CRO1 – Calreticulin, Oryza sativa [Q9SLY8]

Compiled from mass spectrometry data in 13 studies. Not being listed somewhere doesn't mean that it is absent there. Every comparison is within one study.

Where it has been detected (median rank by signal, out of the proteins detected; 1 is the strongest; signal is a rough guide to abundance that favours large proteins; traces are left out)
- shoot — no. 200 of 4300 (1 study)
- cultured cells — no. 160 of 1900 (1 study)
- seed — no. 300 of 6000 (1 study)
- shoot (Oryza sativa with Rhizoctonia solani) — no. 250 of 4300 (1 study)
- leaf — no. 320 of 4500 (8 studies, middle half 260 to 480)
- anther — no. 210 of 1700 (1 study)
- seedling — no. 380 of 4200 (1 study)
- leaf (Oryza sativa with Magnaporthe oryzae) — no. 310 of 2300 (1 study)
- leaf (Oryza sativa with Schizotetranychus oryzae) — no. 260 of 510 (1 study)

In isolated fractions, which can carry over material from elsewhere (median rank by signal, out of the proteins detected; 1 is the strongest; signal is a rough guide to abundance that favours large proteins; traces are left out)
- shoot, extracellular vesicles — no. 200 of 3900 (1 study)
- shoot, extracellular vesicles (Oryza sativa with Rhizoctonia solani) — no. 200 of 3300 (1 study)
- mature grain, starch granules — no. 340 of 1200 (1 study)